**Urinary metabolites in Korean children with high versus low propylparaben exposure**

Propylparaben is an antimicrobial preservative used in cosmetics, personal-care products, foods and medicines. It is absorbed and excreted in urine, where its level serves as a marker of exposure. Korean children were grouped by their urinary propylparaben levels, and their urine was profiled by gas chromatography–time-of-flight mass spectrometry after chemical derivatization, as part of a study linking paraben exposure to allergic outcomes.

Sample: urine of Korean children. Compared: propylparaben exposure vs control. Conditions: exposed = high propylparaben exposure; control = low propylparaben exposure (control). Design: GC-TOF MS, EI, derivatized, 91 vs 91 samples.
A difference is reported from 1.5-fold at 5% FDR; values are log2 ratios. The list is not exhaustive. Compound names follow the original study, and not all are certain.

Of 15 compounds tested, 2 were higher and none lower in “exposed” than in “control”.

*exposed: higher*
metabolite,log2 fold change,consistent replicates
Picolinic acid,+0.8,89/91
Isoleucine,+0.8,77/79

Picolinic acid is a product of tryptophan breakdown through the kynurenine pathway, and isoleucine is a branched-chain amino acid. The groups are defined by measured exposure rather than by an assigned treatment, so diet, product use and other lifestyle factors may differ between them. Only a small, selected set of metabolites is reported.